== Ppp2r5e, Serine/threonine-protein phosphatase 2A 56 kDa regulatory subunit epsilon isoform, Mus musculus ==

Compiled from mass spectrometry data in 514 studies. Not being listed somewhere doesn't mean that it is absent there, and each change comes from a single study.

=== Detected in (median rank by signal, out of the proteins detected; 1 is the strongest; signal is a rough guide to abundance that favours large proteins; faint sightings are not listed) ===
• frontal cortex | #590 of 5400 (2 studies, 170 to 1000)
• immortalized macrophages | #600 of 4900 (1 study)
• midbrain | #630 of 5100 (1 study)
• primary neurons | #900 of 9200 (1 study)
• prefrontal cortex | #760 of 5600 (4 studies, 580 to 1000)
• hippocampal neurons | #920 of 7300 (2 studies, 480 to 1400)
• cultured hippocampal neurons | #770 of 4400 (1 study)
• dentate gyrus | #720 of 3800 (2 studies, 580 to 870)
• hypothalamus | #860 of 3900 (9 studies, middle half 570 to 1100)
• cortico-hippocampal neurons | #860 of 3800 (1 study)
• cortex | #920 of 4200 (3 studies, 470 to 1300)
• striatum | #1000 of 5100 (9 studies, middle half 900 to 1100)
• thalamus | #1100 of 5200 (2 studies, 760 to 1300)
• hippocampus | #960 of 4200 (42 studies, middle half 860 to 1100)
• cerebral cortex | #1000 of 4500 (15 studies, middle half 860 to 1300)
• lung adenocarcinoma cells | #1100 of 5500 (1 study)
• corpus callosum | #1100 of 5100 (2 studies, 890 to 1300)
• ventral tegmental area | #880 of 3200 (1 study)
• neural retina | #1200 of 6200 (2 studies, 1200 to 1300)
• embryonic cerebral cortex | #1200 of 6200 (2 studies, 1000 to 1500)
• cortical cultures (Mus musculus with Human alphaherpesvirus 1) | #1100 of 4100 (1 study)
• cortical neurons | #1200 of 5200 (8 studies, middle half 1200 to 1300)
• cortical cultures | #1100 of 4200 (1 study)
• mixed forebrain culture | #1000 of 3300 (1 study)
• brain | #1200 of 4400 (45 studies, middle half 980 to 1500)
• lung fibroblasts | #1500 of 7100 (1 study)
• neocortex | #1300 of 5100 (1 study)
• bone marrow inflammatory monocytes | #1500 of 6700 (1 study)
• medial prefrontal cortex | #910 of 2400 (1 study)
• retina | #1200 of 3800 (14 studies, middle half 900 to 1400)
• peripheral nerve | #1000 of 2900 (1 study)
• brainstem | #1300 of 5000 (2 studies, 1100 to 1500)
• tenocytes | #1500 of 6200 (1 study)
• olfactory bulb | #1200 of 3600 (3 studies, 830 to 1700)
• cerebellum | #1400 of 4500 (10 studies, middle half 1100 to 1500)
• spinal cord | #1200 of 3300 (5 studies, 690 to 1500)
• nucleus accumbens | #890 of 1700 (4 studies, 790 to 980)
• kidney glomerulus | #2100 of 8800 (1 study)
• ventral mesencephalon | #880 of 1500 (1 study)
• medial forebrain bundle | #880 of 1500 (1 study)
• spinal cord neural stem cells | #1700 of 5400 (1 study)
• small cell lung cancer cells | #1700 of 5700 (1 study)
• caudate putamen | #900 of 1500 (1 study)
• neural stem cells | #1900 of 6200 (2 studies, 1500 to 2200)
• thoracic aorta | #2100 of 7900 (1 study)
• C2C12 myoblasts | #1000 of 1700 (1 study)
• hippocampal CA pyramidal cell layer | #1500 of 3800 (1 study)
• alveolar type 2 cells | #1500 of 3700 (1 study)
• T cells | #2100 of 7400 (1 study)
• forebrain | #1700 of 4700 (2 studies, 940 to 2400)
• distal colon | #1900 of 6000 (1 study)
• LM3 cells | #1900 of 5800 (1 study)
• motor cortex | #1100 of 2100 (1 study)
• proximal colon | #1900 of 5900 (1 study)
• embryo head | #2200 of 7400 (1 study)
• liver endothelial cells | #1700 of 4100 (1 study)
• muscle | #1600 of 3500 (1 study)
• sciatic nerve | #2200 of 6700 (4 studies, 1200 to 2200)
• paw skin | #2200 of 6900 (2 studies)
• pancreatic cancer organoids | #1900 of 5100 (1 study)
• cortical neurons (Mus musculus with West Nile virus) | #1900 of 4800 (1 study)
• bone marrow pro/pre-B cells | #1700 of 4200 (1 study)
• soleus muscle | #1900 of 4900 (4 studies, 1800 to 2200)
• thymus | #2400 of 7900 (2 studies, 2300 to 2500)
• muscle stem cells | #2100 of 5900 (2 studies, 1600 to 2500)
• cardiac outflow tract | #2200 of 6200 (1 study)
• pancreatic islets | #2400 of 7200 (4 studies, 1900 to 2800)
• dentate gyrus granule cell layer | #1700 of 3700 (1 study)
• jejunum | #2500 of 7600 (2 studies, 1800 to 3100)
• lung | #2300 of 6300 (15 studies, middle half 2100 to 2800)
• hippocampal slice culture | #1200 of 1700 (1 study)
• Hoxb8 progenitor cells | #2000 of 4800 (1 study)
• intestinal crypts | #1900 of 4100 (1 study)
• C2C12 myotubes | #2200 of 5400 (2 studies, 1000 to 3300)
• ileum | #2300 of 6100 (1 study)
• B16-F10 cells | #2600 of 7400 (1 study)
• heart left ventricle | #2000 of 4600 (4 studies, 1200 to 3000)
• anterior presomitic mesoderm | #2600 of 7500 (1 study)
• colon | #2600 of 7500 (5 studies, 1700 to 3600)
• somites | #2600 of 7500 (1 study)
• neural progenitor cells | #2100 of 4600 (2 studies, 1500 to 2600)
• dorsal root ganglion | #2700 of 7900 (3 studies, 2100 to 2800)
• mammary xenograft tumor (Homo sapiens with Mus musculus) | #2800 of 8100 (1 study)
• circle of Willis | #2000 of 4000 (1 study)
• brown adipose tissue | #2400 of 6000 (4 studies, 1900 to 3900)
• muscle-tendon junction | #1800 of 3400 (1 study)
• glomerular endothelial cells | #2000 of 4000 (1 study)
• pericytes | #2200 of 5000 (1 study)
• LLC cells | #2400 of 5500 (1 study)
• heart | #2200 of 4700 (19 studies, middle half 1900 to 3000)
• inhibitory forebrain neurons | #2000 of 3800 (1 study)
• C2C12 cells | #2800 of 7200 (1 study)
• testis | #2800 of 7200 (5 studies, 2100 to 5700)
• lung tumor | #2500 of 5500 (1 study)
• forebrain excitatory neurons | #2300 of 4700 (1 study)
• posterior presomitic mesoderm | #2900 of 7400 (1 study)
• Purkinje cells | #1700 of 2600 (1 study)
• kidney | #2600 of 5700 (15 studies, middle half 2200 to 2900)
• brain endothelial cells | #2700 of 6400 (2 studies, 2300 to 3100)
• calvarial osteoblasts | #2300 of 4800 (1 study)
• Neuro-2a cells | #2900 of 7200 (2 studies, 2400 to 3400)
• quadriceps muscle | #2300 of 4700 (2 studies, 1900 to 2800)
• neuroblastoma tumor | #3100 of 8200 (2 studies, 2100 to 4100)
• peritoneal macrophages | #2800 of 6800 (1 study)
• back skin | #2100 of 3600 (1 study)
• cultured microglia | #2900 of 7000 (1 study)
• E0771 cells | #2700 of 6000 (1 study)
• left atrium | #2500 of 5300 (2 studies)
• fibroblasts | #3100 of 7900 (1 study)
• natural killer cells | #2400 of 4600 (2 studies)
• NIH-3T3 cells | #2700 of 5700 (5 studies, 2500 to 3000)
• astrocytes | #2900 of 6800 (2 studies, 2300 to 3600)
• podocytes | #2600 of 5500 (2 studies, 2000 to 3200)
• skeletal muscle | #2200 of 3800 (7 studies, 1100 to 4000)
• mesangial cells | #2100 of 3500 (1 study)
• spermatocytes | #3000 of 7000 (1 study)
• embryonic fibroblasts | #3000 of 6800 (14 studies, middle half 2100 to 3700)
• B16 cells | #2700 of 5600 (1 study)
• bone marrow neutrophils | #2300 of 4100 (2 studies, 2200 to 2500)
• lung neutrophils | #2400 of 4200 (1 study)
• right atrium | #2700 of 5500 (2 studies, 2700 to 2800)
• mast cells | #3000 of 6600 (1 study)
• glomeruli | #3600 of 9700 (1 study)
• right ventricle | #2600 of 5000 (2 studies, 2500 to 2800)
• colon epithelial cells | #3100 of 6800 (3 studies, 2200 to 3400)
• gastric epithelial cells | #2400 of 4400 (1 study)
• spinal cord macrophages | #3400 of 8400 (1 study)
• bEnd.3 cells | #2700 of 5300 (2 studies)
• hematopoietic progenitor cells | #3000 of 6600 (1 study)
• bone marrow-derived macrophages | #3000 of 6300 (6 studies, 2600 to 3400)
• left ventricle | #2600 of 4900 (4 studies, 2500 to 3000)
• stomach | #3300 of 7700 (3 studies, 2100 to 4600)
• CD8+ T cells | #3100 of 6800 (10 studies, middle half 2900 to 3600)
• activated B cells | #3400 of 7800 (2 studies, 3100 to 3700)
• intestinal epithelial cells | #3300 of 7300 (1 study)
• spinal cord stem cell cultures | #2700 of 4900 (1 study)
• preosteoclasts | #2900 of 5600 (1 study)
• γδT17 cells | #3100 of 6100 (1 study)
• gastrocnemius muscle | #2500 of 4100 (3 studies, 2400 to 2800)
• blood progenitor cells | #3600 of 8300 (1 study)
• iKras PDAC cells | #2800 of 5100 (1 study)
• pancreas | #3400 of 7400 (2 studies, 3000 to 3800)
• CGR8 cells | #3100 of 6000 (1 study)
• splenic red pulp macrophages | #3200 of 6400 (1 study)
• round spermatids | #3200 of 6100 (2 studies, 2900 to 3500)
• liver | #3100 of 5700 (48 studies, middle half 2500 to 3300)
• intestine | #3600 of 8000 (1 study)
• liver sinusoidal endothelial cells | #3300 of 6500 (1 study)
• pancreatic cancer cells | #3500 of 7100 (1 study)
• KPK cells | #2500 of 3700 (1 study)
• head | #3100 of 5800 (1 study)
• embryo | #3100 of 5700 (1 study)
• cortical astrocytes | #3300 of 6500 (1 study)
• NCU10K cells | #2500 of 3600 (1 study)
• skin fibroblasts | #3000 of 5400 (1 study)
• visceral adipose tissue | #3900 of 8700 (1 study)
• MutuDC cells | #3300 of 6400 (1 study)
• small intestine | #3400 of 6900 (1 study)
• ovary | #3400 of 6900 (2 studies, 3200 to 3600)
• cecum | #2700 of 4200 (1 study)
• subcutaneous adipose tissue | #3900 of 8700 (1 study)
• preCFU-E bone marrow progenitors | #2800 of 4400 (1 study)
• aorta | #2800 of 4600 (2 studies, 2700 to 3000)
• submandibular gland | #2600 of 3900 (1 study)
• Hoxb8-derived neutrophils | #2600 of 3900 (1 study)
• Paneth cells | #2900 of 4600 (1 study)
• nucleus pulposus | #2800 of 4300 (1 study)
• preMegE bone marrow progenitors | #2800 of 4200 (1 study)
• cytotoxic T cells | #3400 of 6600 (5 studies, 3300 to 3700)
• kidney tubules | #3300 of 6100 (2 studies, 3100 to 3500)
• mIMCD3 cells | #3100 of 5400 (1 study)
• spleen | #3800 of 8100 (7 studies, 2600 to 4400)
• Th2 cells | #3600 of 7200 (2 studies, 3400 to 3900)
• embryonic stem cells | #3200 of 5500 (18 studies, middle half 2900 to 3500)
• lymph node T cells | #3700 of 7000 (1 study)
• naive CD8+ T cells | #3000 of 4700 (2 studies, 2600 to 3400)
• macrophages | #3300 of 5500 (2 studies, 3000 to 3500)
• cancer-associated fibroblasts | #3300 of 5500 (1 study)
• immortalized bone marrow-derived macrophages | #3200 of 5100 (3 studies, 2100 to 4000)
• bone marrow monocytes | #2800 of 4100 (1 study)
• microglia | #3600 of 6700 (6 studies, 2400 to 4600)
• CD4+ T cells | #3800 of 7200 (4 studies, 2500 to 4500)
• diaphragm | #3500 of 6100 (1 study)
• Ba/F3 cells | #3300 of 5300 (2 studies, 3000 to 3500)
• NSC-34 cells | #3600 of 6300 (1 study)
• glomerulus | #3500 of 6100 (3 studies, 2200 to 3900)
• B cells | #3800 of 6800 (2 studies, 3200 to 4400)
• RAW264.7 cells | #3300 of 5300 (3 studies, 3000 to 3500)
• Paneth cells (Mus musculus with Salmonella enterica) | #3100 of 4600 (1 study)
• cardiomyocytes | #3500 of 5800 (2 studies, 2900 to 4200)
• blood myeloid cells | #3700 of 6000 (1 study)
• IMG microglial cells | #4200 of 7700 (2 studies, 3900 to 4400)
• pluripotent stem cells | #4000 of 7000 (1 study)
• BV-2 cells | #3700 of 6200 (3 studies, 3500 to 3900)
• hepatoma cells | #4400 of 8600 (1 study)
• retinal progenitor cells | #3300 of 4700 (1 study)
• Hepa 1-6 cells | #4200 of 7800 (1 study)
• activated splenocytes | #3400 of 5000 (1 study)
• gastruloids | #3400 of 5000 (1 study)
• spermatogonia | #4100 of 7300 (1 study)
• gonadal white adipocytes | #4300 of 7600 (1 study)
• pancreatic epithelial cells | #3700 of 5400 (1 study)
• BMA3.1A7 cells | #3800 of 5500 (1 study)
• mini-oocytes | #3900 of 6000 (1 study)
• J774A.1 cells | #3900 of 5900 (1 study)
• hepatocytes | #4500 of 7700 (2 studies, 3800 to 5100)
• MIN6 cells | #3900 of 5600 (2 studies, 2000 to 5700)
• AML cells | #3900 of 5600 (1 study)
• primary myoblasts | #4100 of 6000 (1 study)
• large intestine | #4500 of 7300 (1 study)
• colon epithelium (Mus musculus with Citrobacter rodentium) | #4300 of 6300 (1 study)
• adipose tissue | #4500 of 6500 (1 study)
• ML-1 cells | #4800 of 7000 (1 study)

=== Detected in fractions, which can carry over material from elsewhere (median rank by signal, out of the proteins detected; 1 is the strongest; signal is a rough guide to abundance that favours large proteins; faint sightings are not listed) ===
• cortical neuron neurites, neurites | #480 of 4500 (1 study)
• hippocampus, cytosol | #640 of 7800 (1 study)
• brain, extracellular vesicles | #460 of 3700 (1 study)
• cerebral cortex, cytosol | #800 of 8200 (1 study)
• cerebral cortex, synaptosomes | #760 of 6400 (2 studies, 680 to 840)
• striatum, synaptosomes | #880 of 7800 (1 study)
• hippocampus, synaptosomes | #740 of 4900 (4 studies, 410 to 760)
• cortical neuron soma, soma | #860 of 5800 (1 study)
• hippocampus, FACS-sorted mossy fiber synaptosomes | #590 of 2400 (1 study)
• brain, membranes | #780 of 3900 (3 studies, 740 to 930)
• mesothelial cells, membranes | #760 of 3700 (1 study)
• T-cell blasts, T-cell immunological synaptosomes | #740 of 3300 (1 study)
• brain, synaptoneurosomes | #920 of 4300 (1 study)
• hippocampus, P2 membrane fraction | #790 of 2900 (1 study)
• brain, synaptic vesicles | #830 of 3100 (1 study)
• mesothelial cells, cytosol | #780 of 2600 (1 study)
• spinal cord, insoluble fraction | #1100 of 3800 (1 study)
• cerebral cortex, synaptoneurosomes | #1700 of 8600 (1 study)
• inferior colliculus, synaptosome-enriched P2 fraction | #1300 of 4700 (1 study)
• brain microvessels, microvascular fragments | #1800 of 9100 (1 study)
• bone marrow, cytoplasm | #2000 of 7300 (1 study)

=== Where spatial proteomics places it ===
• cytoplasm | liver

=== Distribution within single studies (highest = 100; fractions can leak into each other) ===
• brain 100, liver 26, kidney 23
• brain 100, liver 29, kidney 27
• brain 100, lung 45, stomach 28, large intestine 28, down to heart 9
• dorsal spinal cord 100, dorsal root ganglion 49, sciatic nerve 48, paw skin 42
• fractions of neural stem cells: cytosol 100, whole 58, nucleus 29
• fractions of 4T1 cells: large extracellular vesicles 100, 2800 g pellet 98, blebbisomes 86, small extracellular vesicles 72, down to motile vesicles 28

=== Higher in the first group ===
• trametinib plus nintedanib (3 days) vs untreated, in secreted proteins in concentrated culture supernatant of mouse 9091 pancreatic cancer cells: 2x (n=3)
• tirapazamine-resistant subline (kept in 5 µM tirapazamine) vs parental line, in mouse MH22a hepatoma cells: 1.3x (n=3)

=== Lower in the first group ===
• wild-type C. rodentium-attached cells (6 dpi) vs uninfected, in EpCAM+ colonic epithelial cells sorted from distal colon of C57BL/6 mice: 1.9x (n=3)
• CRM12 C. rodentium-attached cells (6 dpi) vs uninfected, in EpCAM+ colonic epithelial cells sorted from distal colon of C57BL/6 mice: 1.8x (n=3)
• CYLD-deficient vs wild-type, day 3 of reprogramming, in mouse embryonic fibroblasts and early iPSC colonies during reprogramming with Yamanaka factors: 1.8x (n=3)
• CYLD-deficient vs wild-type, day 4 of reprogramming, in mouse embryonic fibroblasts and early iPSC colonies during reprogramming with Yamanaka factors: 1.9x (n=3)
• day 4 neutrophils vs day 0 progenitors, control cells, in neutrophils differentiated from mouse Hoxb8 cells for 4 days vs mouse Hoxb8 cell-derived progenitors, before differentiation: 1.6x (n=3)
• wild-type Citrobacter rodentium infection vs uninfected, in intestinal epithelial cells isolated from the colon of mice: 1.5x (n=2)
• liver-specific Lonp1 knockout vs wild type, in liver of mice: 1.5x (n=3)
• postnatal day 5 vs day 2, in oocytes isolated from mouse ovaries: 3.1x (n=6)
• smooth muscle-specific LRP1 knockout vs wild type, in superior mesenteric artery of 14-week-old mice: 1.7x (n=4)

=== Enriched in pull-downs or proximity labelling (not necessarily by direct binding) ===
• 10 µM sterculic acid vs vehicle, no LPS, in streptavidin pull-downs of biotin-tetrazine clicked proteins from mouse DC2.4 dendritic cells: 2.4x (n=3)
• 10 µM sterculic acid vs vehicle, both after 100 ng/mL LPS for 24 h, in streptavidin pull-downs of biotin-tetrazine clicked proteins from mouse DC2.4 dendritic cells: 2.3x (n=3)
• microcystin-LR beads vs empty beads, double knockout cells, in microcystin-LR bead pull-downs from mouse embryonic fibroblasts: 7.3x (n=3)
• wild-type Cplx4 peptide pull-down vs SNARE-binding-deficient mutant Cplx4 peptide pull-down, in Cplx4 peptide affinity purifications from detergent extracts of adult mouse retina: 2.8x (n=6, technical repeats)
• Anxa1-Cre APEX2 pull-down vs Cre-negative control, Lrrk2 G2019S vehicle, in streptavidin pull-downs of APEX2-biotinylated proteins from the substantia nigra pars compacta of adult mice with Anxa1-Cre-targeted dopamine neurons: 4.9x (n=3)

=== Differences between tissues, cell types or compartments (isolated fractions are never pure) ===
• MoVes vs small EVs, in extracellular vesicles from mouse 4T1 breast cancer cells: 2.2x lower (n=3)
• MoVes vs large EVs, in extracellular vesicles from mouse 4T1 breast cancer cells: 4x lower (n=3)
• brain capillary fraction vs whole brain lysate, in Mus musculus: 5.3x lower (n=4)
• isolated brain endothelial cells vs full brain tissue, in Mus musculus: 4.5x lower (n=4)
• distal vs proximal colon epithelium, in Mus musculus: 1.8x higher (n=4)
• dorsal spinal cord vs dorsal root ganglia, in Mus musculus: 2x higher (n=6)
• kidney vs brain, in Mus musculus: 4.5x lower (n=2)
• kidney vs brain, in Mus musculus: 3.7x lower (n=2)
• liver vs brain, in Mus musculus: 3.9x lower (n=2)
• liver vs brain, in Mus musculus: 3.5x lower (n=2)
• lung vs liver, ZT7, in Mus musculus nuclear extract: 2x higher (n=3)
• nucleus vs whole cell input, in mouse neural stem cells: 2x lower (n=4)
• nucleus vs cytosol, in mouse neural stem cells: 3.3x lower (n=4)
• outer nuclear layer vs photoreceptor segments, in control mice, in Mus musculus: 1.6x lower (n=6)
• TIS vs parental cell lysate, in Mus musculus T-cell blasts: 57x higher (n=3)
• tendon vs central muscle, in soleus muscle of mice, dissected into parts: 4x lower (n=4)

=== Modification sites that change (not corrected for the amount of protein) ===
• S30 phosphorylation (Q61151): 30 min of epiblast-like cell induction vs untreated, in mouse embryonic stem cells (E14TG2a) differentiated towards epiblast-like cells: quantified only in 30 min (n=4)
• S32 phosphorylation (Q16537): 4OHT induction of cRAF-ErT2 (2 h) vs non-induced, both with DMSO, in Erk1-knockout, Erk2-null mouse embryonic stem cells expressing analogue-sensitive Erk2 Q103A and inducible cRAF-ErT2: 1.9x higher (n=3)
• S32 phosphorylation (Q16537): 1-NM-PP1 vs DMSO pretreatment, both with 4OHT induction, in Erk1-knockout, Erk2-null mouse embryonic stem cells expressing analogue-sensitive Erk2 Q103A and inducible cRAF-ErT2: 1.9x lower (n=3)
• S33 phosphorylation (Q61151): JAK2 V617F vs wild-type JAK2, both untreated, in mouse Ba/F3 pro-B cells expressing JAK2: 5.9x lower (n=4)
• S33 phosphorylation (Q61151): EPO vs untreated, wild-type JAK2, in mouse Ba/F3 pro-B cells expressing JAK2: 4.8x lower (n=4)
• S34 phosphorylation (Q61151): JAK2 V617F vs wild-type JAK2, both untreated, in mouse Ba/F3 pro-B cells expressing JAK2: 4.1x lower (n=4)
• S34 phosphorylation (Q61151): EPO vs untreated, wild-type JAK2, in mouse Ba/F3 pro-B cells expressing JAK2: 1.9x lower (n=4)
• T7 phosphorylation (Q61151): quizartinib (24 h) vs untreated, in mouse Ba/F3 cells expressing FLT3-ITD with the insertion in the juxtamembrane domain: 1.9x higher (n=4)
• T7 phosphorylation (Q61151): etoposide (0.5 µM, 4 h) vs untreated, in mouse embryonic stem cells grown in SILAC medium: 1.6x lower (n=2)